SPBC106.03 (UPF0744 protein C106.03) in Schizosaccharomyces pombe [Q9URV8]

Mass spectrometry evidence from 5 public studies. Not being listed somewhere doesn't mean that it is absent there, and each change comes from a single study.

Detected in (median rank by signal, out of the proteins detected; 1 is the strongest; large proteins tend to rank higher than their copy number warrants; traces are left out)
* cultured cells — no. 630 of 2400 (3 studies, 520 to 1200)

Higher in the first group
* Schizosaccharomyces pombe whole-cell lysates; phosphate-free medium for 8 h vs before starvation: 1.5×
* Schizosaccharomyces pombe whole-cell lysates; phosphate-free medium for 12 h vs before starvation: 1.7×
* Schizosaccharomyces pombe whole-cell lysates; phosphate-free medium for 24 h vs before starvation: 2.1×
* culture medium of Schizosaccharomyces pombe cells grown in defined synthetic medium for 12 h; phosphate starvation for 12 h vs phosphate-replete medium: 2.2× (n=3)